# Nucleolin (At1g65090) in Arabidopsis thaliana [AT1G65090]

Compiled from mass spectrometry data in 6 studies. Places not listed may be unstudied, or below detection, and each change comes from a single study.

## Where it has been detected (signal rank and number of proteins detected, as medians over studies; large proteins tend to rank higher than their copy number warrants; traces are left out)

• seed: rank 100 of 4400 (2 studies)
• dry seed: rank 100 of 2800 (1 study)

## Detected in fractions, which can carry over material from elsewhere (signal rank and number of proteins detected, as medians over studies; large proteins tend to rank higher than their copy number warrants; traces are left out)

• seed, monosomes: rank 170 of 6300 (1 study)
• seed, polysomes: rank 220 of 5300 (1 study)

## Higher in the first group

• seeds of Arabidopsis thaliana accession Cvi-0; imbibed (48 h) vs after-ripened seeds, monosomal fraction: 1.9x (n=3)
• seeds of Arabidopsis thaliana accession Cvi-0 vs seeds of Arabidopsis thaliana accession Col-0; Cvi-0 vs Col-0, imbibed seeds, monosomal fraction: 3.9x (n=3)

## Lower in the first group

• whole seedlings of Arabidopsis thaliana Col-0 grown 3 days in the dark; 24 h white light vs 0 h (etiolated): 4x (n=3)
• whole seedlings of Arabidopsis thaliana Col-0 grown 3 days in the dark; 48 h white light vs 0 h (etiolated): 44x (n=3)
• whole seedlings of Arabidopsis thaliana Col-0 grown 3 days in the dark; 72 h white light vs 0 h (etiolated): 49x (n=3)
• whole seedlings of Arabidopsis thaliana Col-0 grown 3 days in the dark; 96 h white light vs 0 h (etiolated): 42x (n=3)
• 3-day-old Arabidopsis thaliana seedlings; heterozygous uS10c deletion vs wild type: 3.2x (n=3)
• 3-day-old Arabidopsis thaliana seedlings; bpg2 mutant with heterozygous uS10c deletion vs wild type: 1.5x (n=3)